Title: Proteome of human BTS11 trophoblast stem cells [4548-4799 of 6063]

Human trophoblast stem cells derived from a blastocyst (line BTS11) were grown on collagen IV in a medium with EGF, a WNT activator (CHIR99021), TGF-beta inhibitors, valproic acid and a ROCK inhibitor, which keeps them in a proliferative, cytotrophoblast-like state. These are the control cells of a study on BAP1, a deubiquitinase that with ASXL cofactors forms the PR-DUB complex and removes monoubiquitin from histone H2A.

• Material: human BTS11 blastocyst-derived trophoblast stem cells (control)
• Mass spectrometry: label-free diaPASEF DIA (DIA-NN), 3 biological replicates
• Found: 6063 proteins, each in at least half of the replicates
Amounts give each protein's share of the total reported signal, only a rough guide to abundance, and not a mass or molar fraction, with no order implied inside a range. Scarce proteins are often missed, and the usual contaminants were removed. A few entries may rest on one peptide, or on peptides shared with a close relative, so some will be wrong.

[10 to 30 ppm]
• ABLIM1 Actin-binding LIM protein 1 [O14639]
• ACAD11 Acyl-CoA dehydrogenase family member 11 [Q709F0]
• ADAMTS1 A disintegrin and metalloproteinase with thrombospondin motifs 1 [Q9UHI8]
• AGO1 Protein argonaute-1 [Q9UL18]
• ALG13 UDP-N-acetylglucosamine transferase subunit ALG13 [Q9NP73]
• ALKBH5 RNA demethylase ALKBH5 [Q6P6C2]
• ANKLE2 Ankyrin repeat and LEM domain-containing protein 2 [Q86XL3]
• APAF1 Apoptotic protease-activating factor 1 [O14727]
• ARFRP1 ADP-ribosylation factor-related protein 1 [Q13795]
• ARHGAP12 Rho GTPase-activating protein 12 [Q8IWW6]
• ARHGAP27 Rho GTPase-activating protein 27 [Q6ZUM4]
• ARHGAP45 Rho GTPase-activating protein 45 [Q92619]
• ATP11A Phospholipid-transporting ATPase IH [P98196]
• B3GNT2 N-acetyllactosaminide beta-1,3-N-acetylglucosaminyltransferase 2 [Q9NY97]
• BCL10 B-cell lymphoma/leukemia 10 [O95999]
• BCL9L B-cell CLL/lymphoma 9-like protein [Q86UU0]
• BLOC1S4 Biogenesis of lysosome-related organelles complex 1 subunit 4 [Q9NUP1]
• BPTF Nucleosome-remodeling factor subunit BPTF [Q12830]
• BSDC1 BSD domain-containing protein 1 [Q9NW68]
• C2CD5 C2 domain-containing protein 5 [Q86YS7]
• C2orf49 Ashwin [Q9BVC5]
• C2orf72 Uncharacterized protein C2orf72 [A6NCS6]
• C5orf22 UPF0489 protein C5orf22 [Q49AR2]
• CAPN7 Calpain-7 [Q9Y6W3]
• CARNMT1 Carnosine N-methyltransferase [Q8N4J0]
• CCR7 C-C chemokine receptor type 7 [P32248]
• CD274 Programmed cell death 1 ligand 1 [Q9NZQ7]
• CDK5RAP1 Mitochondrial tRNA methylthiotransferase CDK5RAP1 [Q96SZ6]
• CDKN2AIP CDKN2A-interacting protein [Q9NXV6]
• CENPB Major centromere autoantigen B [P07199]
• CEP131 Centrosomal protein of 131 kDa [Q9UPN4]
• CHCHD1 Small ribosomal subunit protein mS37 [Q96BP2]
• CHTF18 Chromosome transmission fidelity protein 18 homolog [Q8WVB6]
• CIAO2A Cytosolic iron-sulfur assembly component 2A [Q9H5X1]
• CNNM4 Metal transporter CNNM4 [Q6P4Q7]
• CNOT10 CCR4-NOT transcription complex subunit 10 [Q9H9A5]
• CNPY4 Protein canopy homolog 4 [Q8N129]
• COMMD10 COMM domain-containing protein 10 [Q9Y6G5]
• COMMD5 COMM domain-containing protein 5 [Q9GZQ3]
• COX14 Cytochrome c oxidase assembly protein COX14 [Q96I36]
• CRIPT Cysteine-rich PDZ-binding protein [Q9P021]
• CTU2 Cytoplasmic tRNA 2-thiolation protein 2 [Q2VPK5]
• CYTH3/CYTH1/CYTH2 Cytohesin-3 [O43739]
• DAAM1 Disheveled-associated activator of morphogenesis 1 [Q9Y4D1]
• DCP1B mRNA-decapping enzyme 1B [Q8IZD4]
• DDX31 ATP-dependent DNA helicase DDX31 [Q9H8H2]
• DERA Deoxyribose-phosphate aldolase [Q9Y315]
• DLG5 Disks large homolog 5 [Q8TDM6]
• DNAJB14 DnaJ homolog subfamily B member 14 [Q8TBM8]
• DNAJC17 DnaJ homolog subfamily C member 17 [Q9NVM6]
• DNMT3B DNA (cytosine-5)-methyltransferase 3B [Q9UBC3]
• DOCK10/DOCK9 Dedicator of cytokinesis protein 10 [Q96BY6]
• EHMT1 Histone-lysine N-methyltransferase EHMT1 [Q9H9B1]
• ELF1 ETS-related transcription factor Elf-1 [P32519]
• ELOA Elongin-A [Q14241]
• ELOVL4 Very long chain fatty acid elongase 4 [Q9GZR5]
• ENG Endoglin [P17813]
• EPB41L5 Band 4.1-like protein 5 [Q9HCM4]
• EPN2 Epsin-2 [O95208]
• EPS8 Epidermal growth factor receptor kinase substrate 8 [Q12929]
• ERVH48-1 Suppressyn [M5A8F1]
• EXT2 Exostosin-2 [Q93063]
• FARS2 Phenylalanine--tRNA ligase, mitochondrial [O95363]
• FBXL15 F-box/LRR-repeat protein 15 [Q9H469]
• FBXO7 F-box only protein 7 [Q9Y3I1]
• FIBP Acidic fibroblast growth factor intracellular-binding protein [O43427]
• FNDC3A Fibronectin type-III domain-containing protein 3A [Q9Y2H6]
• FNTB Protein farnesyltransferase subunit beta [P49356]
• FREM2 FRAS1-related extracellular matrix protein 2 [Q5SZK8]
• FRG1 Protein FRG1 [Q14331]
• FRRS1 Ferric-chelate reductase 1 [Q6ZNA5]
• GALNT7 N-acetylgalactosaminyltransferase 7 [Q86SF2]
• GEMIN8 Gem-associated protein 8 [Q9NWZ8]
• GFM2 Ribosome-releasing factor 2, mitochondrial [Q969S9]
• GGCX Vitamin K-dependent gamma-carboxylase [P38435]
• GIT2 ARF GTPase-activating protein GIT2 [Q14161]
• GOLPH3L Golgi phosphoprotein 3-like [Q9H4A5]
• GPR108 Protein GPR108 [Q9NPR9]
• GRK2/GRK3 Beta-adrenergic receptor kinase 1 [P25098]
• GTF2H2/GTF2H2C General transcription factor IIH subunit 2 [Q13888]
• GTPBP1 GTP-binding protein 1 [O00178]
• HDAC6 Protein deacetylase HDAC6 [Q9UBN7]
• HEATR5B HEAT repeat-containing protein 5B [Q9P2D3]
• HIF1AN Hypoxia-inducible factor 1-alpha inhibitor [Q9NWT6]
• IFNGR1 Interferon gamma receptor 1 [P15260]
• IFT25 Intraflagellar transport protein 25 homolog [Q9Y547]
• IGSF3 Immunoglobulin superfamily member 3 [O75054]
• INTS4 Integrator complex subunit 4 [Q96HW7]
• IRF6 Interferon regulatory factor 6 [O14896]
• JCAD Junctional cadherin 5-associated protein [Q9P266]
• JUND Transcription factor JunD [P17535]
• KATNA1 Katanin p60 ATPase-containing subunit A1 [O75449]
• KATNB1 Katanin p80 WD40 repeat-containing subunit B1 [Q9BVA0]
• KIF13B Kinesin-like protein KIF13B [Q9NQT8]
• KIFC1 Kinesin-like protein KIFC1 [Q9BW19]
• LRCH4 Leucine-rich repeat and calponin homology domain-containing protein 4 [O75427]
• MAGED1 Melanoma-associated antigen D1 [Q9Y5V3]
• MAN1B1 Endoplasmic reticulum mannosyl-oligosaccharide 1,2-alpha-mannosidase [Q9UKM7]
• MAP3K7 Mitogen-activated protein kinase kinase kinase 7 [O43318]
• METTL26 Methyltransferase-like 26 [Q96S19]
• MICALL2 MICAL-like protein 2 [Q8IY33]
• MISP Mitotic interactor and substrate of PLK1 [Q8IVT2]
• MOCS1 Molybdenum cofactor biosynthesis protein 1 [Q9NZB8]
• MPC2 Mitochondrial pyruvate carrier 2 [O95563]
• MRPL30 Large ribosomal subunit protein uL30m [Q8TCC3]
• MTA1 Metastasis-associated protein MTA1 [Q13330]
• MTMR9 Myotubularin-related protein 9 [Q96QG7]
• MYD88 Myeloid differentiation primary response protein MyD88 [Q99836]
• MYEF2 Myelin expression factor 2 [Q9P2K5]
• MYH11/MYH14 Myosin-11 [P35749]
• NAA11 N-alpha-acetyltransferase 11 [Q9BSU3]
• NCKIPSD NCK-interacting protein with SH3 domain [Q9NZQ3]
• NDUFAF7 Protein arginine methyltransferase NDUFAF7, mitochondrial [Q7L592]
• NEDD1 Protein NEDD1 [Q8NHV4]
• NIPSNAP2 Protein NipSnap homolog 2 [O75323]
• NKTR NK-tumor recognition protein [P30414]
• NNT NAD(P) transhydrogenase, mitochondrial [Q13423]
• NOM1 Nucleolar MIF4G domain-containing protein 1 [Q5C9Z4]
• NOMO1 BOS complex subunit NOMO1 [Q15155]
• NRP1 Neuropilin-1 [O14786]
• NSMCE2 E3 SUMO-protein ligase NSE2 [Q96MF7]
• NSUN5P2/NSUN5 Putative methyltransferase NSUN5C [Q63ZY6]
• NTAN1 Protein N-terminal asparagine amidohydrolase [Q96AB6]
• NUB1 NEDD8 ultimate buster 1 [Q9Y5A7]
• NUDT1 Oxidized purine nucleoside triphosphate hydrolase [P36639]
• NUF2 Kinetochore protein Nuf2 [Q9BZD4]
• NUSAP1 Nucleolar and spindle-associated protein 1 [Q9BXS6]
• OMA1 Metalloendopeptidase OMA1, mitochondrial [Q96E52]
• OPLAH 5-oxoprolinase [O14841]
• OPTN Optineurin [Q96CV9]
• OTUD4 OTU domain-containing protein 4 [Q01804]
• PAAF1 Proteasomal ATPase-associated factor 1 [Q9BRP4]
• PANK4 4'-phosphopantetheine phosphatase [Q9NVE7]
• PAXBP1 PAX3- and PAX7-binding protein 1 [Q9Y5B6]
• PBRM1 Protein polybromo-1 [Q86U86]
• PBXIP1 Pre-B-cell leukemia transcription factor-interacting protein 1 [Q96AQ6]
• PCM1 Pericentriolar material 1 protein [Q15154]
• PDE2A/ACO1 cGMP-dependent 3',5'-cyclic phosphodiesterase [O00408]
• PDE4A/PDE4B/PDE4D 3',5'-cyclic-AMP phosphodiesterase 4A [P27815]
• PDE6D Retinal rod rhodopsin-sensitive cGMP 3',5'-cyclic phosphodiesterase subunit delta [O43924]
• PDZD11 PDZ domain-containing protein 11 [Q5EBL8]
• PET100 Protein PET100 homolog, mitochondrial [P0DJ07]
• PEX13 Peroxisomal membrane protein PEX13 [Q92968]
• PFDN4 Prefoldin subunit 4 [Q9NQP4]
• PHKA2 Phosphorylase b kinase regulatory subunit alpha, liver isoform [P46019]
• PI4KB Phosphatidylinositol 4-kinase beta [Q9UBF8]
• PINX1 PIN2/TERF1-interacting telomerase inhibitor 1 [Q96BK5]
• PITPNC1 Cytoplasmic phosphatidylinositol transfer protein 1 [Q9UKF7]
• PLA2G15 Lysosomal phospholipase A and acyltransferase [Q8NCC3]
• PNISR Arginine/serine-rich protein PNISR [Q8TF01]
• POGLUT1 Protein O-glucosyltransferase 1 [Q8NBL1]
• POGLUT3 Protein O-glucosyltransferase 3 [Q7Z4H8]
• POLA1 DNA polymerase alpha catalytic subunit [P09884]
• POLB DNA polymerase beta [P06746]
• POLR2D DNA-directed RNA polymerase II subunit RPB4 [O15514]
• POLR3C DNA-directed RNA polymerase III subunit RPC3 [Q9BUI4]
• POM121C/POM121 Nuclear envelope pore membrane protein POM 121C [A8CG34]
• POP4 Ribonuclease P protein subunit p29 [O95707]
• PPFIBP2 Liprin-beta-2 [Q8ND30]
• PPHLN1 Periphilin-1 [Q8NEY8]
• PPOX Protoporphyrinogen oxidase [P50336]
• PPP2R2D Serine/threonine-protein phosphatase 2A 55 kDa regulatory subunit B delta isoform [Q66LE6]
• PRKD2 Serine/threonine-protein kinase D2 [Q9BZL6]
• PTEN Phosphatidylinositol 3,4,5-trisphosphate 3-phosphatase and dual-specificity protein phosphatase PTEN [P60484]
• PYCR3 Pyrroline-5-carboxylate reductase 3 [Q53H96]
• R3HCC1 R3H and coiled-coil domain-containing protein 1 [Q9Y3T6]
• RAB34 Ras-related protein Rab-34 [Q9BZG1]
• RAB3B Ras-related protein Rab-3B [P20337]
• RABEPK Rab9 effector protein with kelch motifs [Q7Z6M1]
• RABGAP1L Rab GTPase-activating protein 1-like [Q5R372]
• RASA2 Ras GTPase-activating protein 2 [Q15283]
• RIOK1 Serine/threonine-protein kinase RIO1 [Q9BRS2]
• RNGTT mRNA-capping enzyme [O60942]
• ROR1 Inactive tyrosine-protein kinase transmembrane receptor ROR1 [Q01973]
• RPF1 Ribosome production factor 1 [Q9H9Y2]
• RPL22L1 Ribosomal protein eL22-like [Q6P5R6]
• RPLP1 Large ribosomal subunit protein P1 [P05386]
• RPTOR Regulatory-associated protein of mTOR [Q8N122]
• RPUSD2 Pseudouridylate synthase RPUSD2 [Q8IZ73]
• SAMD1 Sterile alpha motif domain-containing protein 1 [Q6SPF0]
• SDK1 Protein sidekick-1 [Q7Z5N4]
• SELENOK Selenoprotein K [Q9Y6D0]
• SEMA6A Semaphorin-6A [Q9H2E6]
• SFXN4 Sideroflexin-4 [Q6P4A7]
• SH2D5 SH2 domain-containing protein 5 [Q6ZV89]
• SIN3B Paired amphipathic helix protein Sin3b [O75182]
• SIRT6 NAD-dependent protein deacylase sirtuin-6 [Q8N6T7]
• SLC25A20 Mitochondrial carnitine/acylcarnitine carrier protein [O43772]
• SLC25A36/SLC25A33 Solute carrier family 25 member 36 [Q96CQ1]
• SLC25A46 Mitochondrial outer membrane protein SLC25A46 [Q96AG3]
• SLC37A3 Sugar phosphate exchanger 3 [Q8NCC5]
• SLC39A10 Zinc transporter ZIP10 [Q9ULF5]
• SLC52A2 Solute carrier family 52, riboflavin transporter, member 2 [Q9HAB3]
• SMAP2 Stromal membrane-associated protein 2 [Q8WU79]
• SMC5 Structural maintenance of chromosomes protein 5 [Q8IY18]
• SMYD2 N-lysine methyltransferase SMYD2 [Q9NRG4]
• SNX17 Sorting nexin-17 [Q15036]
• SPC24 Kinetochore protein Spc24 [Q8NBT2]
• SPECC1L Cytospin-A [Q69YQ0]
• SPPL2A Signal peptide peptidase-like 2A [Q8TCT8]
• SPPL2B Signal peptide peptidase-like 2B [Q8TCT7]
• STARD3NL STARD3 N-terminal-like protein [O95772]
• STK38L Serine/threonine-protein kinase 38-like [Q9Y2H1]
• STX16 Syntaxin-16 [O14662]
• TACC3 Transforming acidic coiled-coil-containing protein 3 [Q9Y6A5]
• TACO1 Translational activator of cytochrome c oxidase 1 [Q9BSH4]
• TBL1XR1 F-box-like/WD repeat-containing protein TBL1XR1 [Q9BZK7]
• TCIRG1 V-type proton ATPase 116 kDa subunit a 3 [Q13488]
• TEAD4 Transcriptional enhancer factor TEF-3 [Q15561]
• TFCP2 Alpha-globin transcription factor CP2 [Q12800]
• THBS1 Thrombospondin-1 [P07996]
• TJAP1 Tight junction-associated protein 1 [Q5JTD0]
• TLK1 Serine/threonine-protein kinase tousled-like 1 [Q9UKI8]
• TMEM126B Complex I assembly factor TMEM126B, mitochondrial [Q8IUX1]
• TMPPE Transmembrane protein with metallophosphoesterase domain [Q6ZT21]
• TNFAIP2 Tumor necrosis factor alpha-induced protein 2 [Q03169]
• TOLLIP Toll-interacting protein [Q9H0E2]
• TOX3/TOX4/TOX TOX high mobility group box family member 3 [O15405]
• TOX4 TOX high mobility group box family member 4 [O94842]
• TRAPPC11 Trafficking protein particle complex subunit 11 [Q7Z392]
• TRAPPC8 Trafficking protein particle complex subunit 8 [Q9Y2L5]
• TRIAP1 TP53-regulated inhibitor of apoptosis 1 [O43715]
• TRUB2 Pseudouridylate synthase TRUB2, mitochondrial [O95900]
• TTYH3 Protein tweety homolog 3 [Q9C0H2]
• TWSG1 Twisted gastrulation protein homolog 1 [Q9GZX9]
• UBE2Q1 Ubiquitin-conjugating enzyme E2 Q1 [Q7Z7E8]
• UIMC1 BRCA1-A complex subunit RAP80 [Q96RL1]
• UPF3B Regulator of nonsense transcripts 3B [Q9BZI7]
• URB2 Unhealthy ribosome biogenesis protein 2 homolog [Q14146]
• USP12/USP46 Ubiquitin carboxyl-terminal hydrolase 12 [O75317]
• USP19 Ubiquitin carboxyl-terminal hydrolase 19 [O94966]
• USP27X/USP22 Ubiquitin carboxyl-terminal hydrolase 27 [A6NNY8]
• USP28 Ubiquitin carboxyl-terminal hydrolase 28 [Q96RU2]
• USP34 Ubiquitin carboxyl-terminal hydrolase 34 [Q70CQ2]
• UTP11 Probable U3 small nucleolar RNA-associated protein 11 [Q9Y3A2]
• VTI1B Vesicle transport through interaction with t-SNAREs homolog 1B [Q9UEU0]
• WASHC2A/WASHC2C WASH complex subunit 2A [Q641Q2]
• WDR4 tRNA (guanine-N(7)-)-methyltransferase non-catalytic subunit WDR4 [P57081]
• WDR73 Integrator complex assembly factor WDR73 [Q6P4I2]
• WDR89 WD repeat-containing protein 89 [Q96FK6]
• XAGE2 X antigen family member 2 [Q96GT9]
• YOD1 Ubiquitin thioesterase OTU1 [Q5VVQ6]
• YY1 Transcriptional repressor protein YY1 [P25490]
• ZC3H7B Zinc finger CCCH domain-containing protein 7B [Q9UGR2]
• ZCRB1 Zinc finger CCHC-type and RNA-binding motif-containing protein 1 [Q8TBF4]
• ZDHHC3 Palmitoyltransferase ZDHHC3 [Q9NYG2]
• ZDHHC5 Palmitoyltransferase ZDHHC5 [Q9C0B5]
• ZFAND5 AN1-type zinc finger protein 5 [O76080]
• ZGPAT Zinc finger CCCH-type with G patch domain-containing protein [Q8N5A5]
• ZMYM4 Zinc finger MYM-type protein 4 [Q5VZL5]
• ZNF346 Zinc finger protein 346 [Q9UL40]
• ZNF706 Zinc finger protein 706 [Q9Y5V0]